Vascular endothelial growth factor receptor 1 (FLT1) in Homo sapiens

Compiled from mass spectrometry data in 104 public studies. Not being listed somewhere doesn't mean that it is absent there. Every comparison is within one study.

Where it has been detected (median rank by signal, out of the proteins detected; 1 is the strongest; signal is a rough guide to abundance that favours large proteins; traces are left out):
inner limiting membrane — no. 16 of 670 (1 study)
epiretinal membrane — no. 48 of 1200 (1 study)
lentoid bodies — no. 290 of 8700 (1 study)
testis — no. 180 of 2000 (1 study)
iPSC-derived neural stem cells — no. 170 of 1500 (1 study)
iPSC-derived neural stem cells (Homo sapiens with Dengue virus) — no. 170 of 1500 (1 study)
amniotic fluid — no. 180 of 1700 (2 studies, 140 to 230)
iPSC-derived neural stem cells (Homo sapiens with Zika virus) — no. 180 of 1500 (1 study)
iPSC-derived endothelial cells — no. 420 of 6700 (1 study)
placenta barrier model — no. 650 of 7000 (1 study)
amnion — no. 380 of 2100 (1 study)
right atrial appendage — no. 600 of 3900 (1 study)
ovarian tumor — no. 930 of 6400 (1 study)
choroid plexus organoids — no. 940 of 6300 (1 study)
decidua — no. 530 of 1900 (1 study)
NCI-H2030 cells — no. 1100 of 6200 (1 study)
HFFF2 cells — no. 1200 of 6700 (1 study)
SK-MEL-2 cells — no. 1500 of 6600 (1 study)
nucleus pulposus — no. 530 of 830 (1 study)
inner annulus fibrosus — no. 580 of 970 (1 study)
iPSC-derived cardioids — no. 1300 of 4600 (1 study)
placenta — no. 770 of 1600 (1 study)
mesangial cells — no. 1700 of 6800 (1 study)
fibroblasts (Homo sapiens with Murine respirovirus) — no. 1800 of 7300 (1 study)
blood outgrowth endothelial cells — no. 1900 of 8300 (1 study)
fibroblasts — no. 1800 of 7000 (2 studies, 1800 to 1900)
placental villi — no. 1200 of 3200 (1 study)
aqueous humor — no. 930 of 1500 (2 studies, 620 to 1200)
cardiac organoids — no. 1800 of 5200 (2 studies, 1300 to 2400)
placental villi (Homo sapiens with Zika virus) — no. 1500 of 3200 (1 study)
retina — no. 1700 of 4100 (2 studies, 580 to 2800)
embryoid bodies — no. 1900 of 4700 (1 study)
glomerulus — no. 1200 of 1900 (1 study)
cardiac endothelial cells — no. 2600 of 8400 (1 study)
aortic endothelial cells — no. 2700 of 8600 (1 study)
HFFF-TERT fibroblasts (Homo sapiens with Vaccinia virus) — no. 2500 of 6900 (2 studies, 1500 to 3500)
HFFF-TERT fibroblasts — no. 2600 of 6900 (2 studies, 1900 to 3400)
HUVEC — no. 2800 of 6500 (3 studies, 2200 to 3300)
fibroblasts (Homo sapiens with Human betaherpesvirus 5) — no. 2800 of 6900 (1 study)
foreskin fibroblasts — no. 3300 of 9000 (1 study)
meninges — no. 2000 of 3100 (1 study)
lung endothelial cells — no. 3300 of 8500 (1 study)
HFFF-TERT fibroblasts (Homo sapiens with Human betaherpesvirus 5) — no. 3100 of 7000 (2 studies, 2000 to 4200)
iPSC-derived cardiomyocytes — no. 3500 of 8800 (2 studies, 1600 to 5400)
HFFF2 cells (Homo sapiens with Human betaherpesvirus 5) — no. 3100 of 6800 (1 study)
brain endothelial cells — no. 3500 of 8500 (1 study)
paraganglioma — no. 2300 of 3500 (1 study)
carotid atherosclerotic plaque — no. 2600 of 4400 (1 study)
liver endothelial cells — no. 3500 of 8400 (1 study)
embryonic stem cells — no. 3500 of 8000 (4 studies, 1600 to 5900)
HFFF-TERT fibroblasts (Homo sapiens with human cytomegalovirus) — no. 3000 of 5800 (1 study)
microglia — no. 3400 of 7200 (1 study)
liver metastasis — no. 3500 of 7000 (1 study)
induced pluripotent stem cells — no. 3800 of 7800 (9 studies, middle half 2900 to 4200)
pancreatic tumor — no. 4000 of 8200 (2 studies, 3000 to 5000)
HFF-1 cells (Homo sapiens with Human betaherpesvirus 5) — no. 3300 of 5100 (1 study)
prefrontal cortex — no. 4300 of 8500 (1 study)
2-cell embryo — no. 3600 of 6100 (1 study)
fibroblasts (Homo sapiens with human cytomegalovirus) — no. 3800 of 6600 (1 study)
aortic smooth muscle cells — no. 3500 of 5300 (1 study)
right atrium — no. 3500 of 5300 (1 study)
left atrium — no. 3500 of 5300 (1 study)
pancreatic neuroendocrine neoplasm — no. 4000 of 7000 (1 study)
endothelial colony forming cells — no. 4500 of 8300 (1 study)
kidney — no. 4000 of 6400 (1 study)
D283 Med cells — no. 5000 of 9600 (1 study)
germinal vesicle oocytes — no. 4000 of 6000 (1 study)
kidney endothelial cells — no. 4700 of 8500 (1 study)
myocardium — no. 4100 of 6000 (1 study)
A375 cells — no. 5300 of 9000 (1 study)
umbilical vein endothelial cells — no. 4600 of 6700 (1 study)
thoracic aorta — no. 4800 of 6800 (1 study)
breast — no. 5100 of 7300 (1 study)

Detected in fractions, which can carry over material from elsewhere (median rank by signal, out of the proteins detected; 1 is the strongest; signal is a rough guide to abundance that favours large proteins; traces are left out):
HF-TERT fibroblasts, cell surface (Homo sapiens with human cytomegalovirus) — no. 62 of 1700 (1 study)
blood vessel organoids, secretome — no. 65 of 510 (1 study)
amniotic fluid, depleted of abundant proteins (Homo sapiens with Human cytomegalovirus) — no. 96 of 960 (1 study)
placenta, culture medium — no. 67 of 360 (1 study)
retina, extracellular vesicles — no. 140 of 1300 (1 study)
HFFF-TERT fibroblasts, cell surface — no. 170 of 1900 (2 studies, 110 to 230)
Jurkat cells, extracellular vesicles — no. 280 of 3600 (1 study)
Man-13 embryonic stem cells, culture medium — no. 260 of 2300 (1 study)
brain microvessels, microvessels — no. 220 of 1600 (1 study)
amniotic fluid, extracellular vesicles — no. 430 of 3400 (3 studies, 270 to 890)
fibroblasts, organelles (Homo sapiens with Murine respirovirus) — no. 600 of 6700 (1 study)
HUVEC, culture medium — no. 440 of 3100 (1 study)
HEK293T cells, extracellular vesicles — no. 540 of 4200 (1 study)
cardiac progenitor cells, extracellular vesicles — no. 250 of 880 (1 study)
fibroblasts, organelles — no. 690 of 6700 (1 study)
endothelial cells, extracellular vesicles — no. 310 of 1100 (1 study)
fibroblasts, nucleus — no. 1300 of 6600 (1 study)
fibroblasts, nucleus (Homo sapiens with Murine respirovirus) — no. 1300 of 6600 (1 study)
iPSC-derived cardiac fibroblast matrix, decellularized extracellular matrix — no. 1300 of 5700 (1 study)
cerebral cortex, microvessels — no. 1400 of 6100 (1 study)
fibroblasts, cytosol — no. 1500 of 6100 (1 study)
fibroblasts, cytosol (Homo sapiens with Murine respirovirus) — no. 1600 of 5900 (1 study)

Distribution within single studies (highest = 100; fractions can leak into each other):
embryonic stem cells 100, foreskin fibroblasts 45, embryoid bodies 42
embryonic stem cells 100, foreskin fibroblasts 57, embryoid bodies 42
CCRF-HSB-2 cells 100, 697 cells 90, MOLT-13 cells 86, RPMI-8402 cells 83, down to ALL-SIL cells 14
iPSC-derived endothelial cells 100, HUVEC 11, induced pluripotent stem cells 5

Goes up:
extracellular vesicles isolated from the interstitium of human colon tissue; colon tumour vs non-tumour mucosa: 2.2x (n=10)
primary human coronary artery endothelial cells cultured for 7 days; 1% O2 vs 20% O2 for 7 days: quantified only in 1% O2 (n=5)
formalin-fixed paraffin-embedded endomyocardial biopsies from human heart; ATTR amyloidosis vs AL amyloidosis: 2.7x (n=28)
lysosomes purified from human HEK293T cells; LYSET knockout vs wild type: 7.3x (n=3)
human HFFF-TERT fibroblasts; MG132 (from 2 h after infection) vs no MG132, in vaccinia virus infection at 12 h: 1.4x (n=3)
human induced pluripotent stem cells 201B7 vs human dermal fibroblasts HDF1388 in culture; iPSC 201B7 vs parental dermal fibroblasts: quantified only in iPSC (n=3)
human ChiPS4 induced pluripotent stem cells; ML792 (400 nM, 48 h) vs DMSO vehicle: 3x (n=4)
decellularized extracellular matrix deposited by iPSC-derived cardiac fibroblasts; pro-fibrotic conditions (no bFGF, higher seeding density) vs control (bFGF): 3.2x (n=3)
human iPSC-derived endothelial cells vs human induced pluripotent stem cells; iPSC-derived endothelial cells (day 21) vs undifferentiated iPSCs: 18x (n=3)
chronically BRAF-inhibitor adapted human K029A melanoma cells; pitavastatin (24 h) vs DMSO, in LacZ-expressing cells: 1.6x (n=3)
conditioned medium of human LX-2 hepatic stellate cell line; TGF-β1 vs untreated: 2.5x (n=4)

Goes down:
human pluripotent stem cell-derived cardiac organoids; directed maturation protocol vs serum-free protocol: 1.7x (n=4)
10-week cortical organoids differentiated from human induced pluripotent stem cells vs human induced pluripotent stem cells (UCLiOO017-A-1 line); cortical organoids (IDMA medium) vs undifferentiated iPSCs: quantified only in iPSC (n=3)
embryoid bodies differentiated from human hi12 iPSCs vs human hi12 induced pluripotent stem cells; embryoid bodies vs iPSCs: 2.3x (n=3)
embryoid bodies differentiated from human H9 embryonic stem cells vs human H9 embryonic stem cells; embryoid body differentiation vs undifferentiated stem cells: 2.4x (n=3)
embryoid bodies differentiated from human HS980 embryonic stem cells vs human HS980 embryonic stem cells; embryoid body differentiation vs undifferentiated stem cells: 2.4x (n=3)
human HFFF-TERT fibroblasts; vaccinia virus 12 h vs 18 h mock: 1.7x (n=3)
human HFFF-TERT fibroblasts; vaccinia virus 18 h vs 18 h mock: 1.8x (n=3)
human HFFF-TERT fibroblasts, cell-surface glycoprotein enrichment; vaccinia virus infection (18 h) vs mock: 3.3x (n=2)
human HFFF-TERT telomerase-immortalised foreskin fibroblasts; MVA infection (8 h) vs mock-infected: 1.6x (n=2)
human HFFF-TERT telomerase-immortalised foreskin fibroblasts; MVA infection (12 h) vs mock-infected: 1.8x (n=2)
human HFFF-TERT telomerase-immortalised foreskin fibroblasts; MVA infection (18 h) vs mock-infected: 1.9x (n=2)
human HFFF-TERT telomerase-immortalised foreskin fibroblasts; MVA infection with cytosine arabinoside (18 h) vs mock-infected: 1.5x (n=2)
human hiPSC-derived Ngn2-induced neurons vs human hiPSCs; Ngn2-induced neurons (18 days) vs hiPSCs: 17x (n=2)
H9 human embryonic stem cells differentiating into induced neurons by NGN2 induction; day 1 vs day 0 of neuronal differentiation: 3x (n=2)
H9 human embryonic stem cells differentiating into induced neurons by NGN2 induction; day 2 vs day 0 of neuronal differentiation: 3.4x (n=2)
H9 human embryonic stem cells differentiating into induced neurons by NGN2 induction; day 4 vs day 0 of neuronal differentiation: 4.3x (n=2)
H9 human embryonic stem cells differentiating into induced neurons by NGN2 induction; day 6 vs day 0 of neuronal differentiation: 5.3x (n=2); this study has 3 more such comparisons
human iPSC-derived cells carrying doxycycline-inducible NGN2, cultured feeder-free; day 7 of neuronal induction vs undifferentiated iPSCs: 6.6x (n=3)
human iPSC-derived cells carrying doxycycline-inducible NGN2, cultured feeder-free; day 14 of neuronal induction vs undifferentiated iPSCs: 5.5x (n=3)
human KOLF2.1J iPSCs differentiated into neurons in culture; day 3 of neuronal differentiation vs undifferentiated iPSCs: 4.4x (n=5)
human KOLF2.1J iPSCs differentiated into neurons in culture; day 7 of neuronal differentiation vs undifferentiated iPSCs: 2.3x (n=5)
human KOLF2.1J iPSCs differentiated into neurons in culture; day 10 of neuronal differentiation vs undifferentiated iPSCs: 4.8x (n=5)
human KOLF2.1J iPSCs differentiated into neurons in culture; day 14 of neuronal differentiation vs undifferentiated iPSCs: 6.2x (n=5); this study has 2 more such comparisons
human NGN3-inducible iPSC-derived neurons (NGN3m line) differentiated in culture; day 1 vs day 0 of doxycycline-induced NGN3 differentiation: quantified only in Day 0 (n=3)
human NGN3-inducible iPSC-derived neurons (NGN3m line) differentiated in culture; day 3 vs day 0 of doxycycline-induced NGN3 differentiation: quantified only in Day 0 (n=3)
fresh-frozen tumour tissue from patients with liver or bile duct cancers; hepatocellular carcinoma vs intrahepatic cholangiocarcinoma on normal liver: 25x (n=6)
human SH-SY5Y neuroblastoma cells; differentiation for 10 days vs undifferentiated, wild type: quantified only in WT undifferentiated (n=3)

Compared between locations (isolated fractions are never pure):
Homo sapiens culture medium; amniotic mesenchymal stem cell medium vs amniotic epithelial cell medium: quantified only in hAMSC medium (n=3)
cortical brain tissue of healthy adult humans; isolated cerebral vessels vs bulk cortical tissue: 16x higher (n=4)
Homo sapiens; foreskin fibroblasts vs H9 embryonic stem cells: 2.2x lower (n=3)
Homo sapiens; foreskin fibroblasts vs HS980 embryonic stem cells: 1.7x lower (n=3)
Homo sapiens; immortalized HCMEC/D3 cells vs primary HBMVEC: 1.7x lower (n=3)
Homo sapiens trophectoderm stem cells; extracellular vesicles vs whole cell lysate: quantified only in EVs (n=6)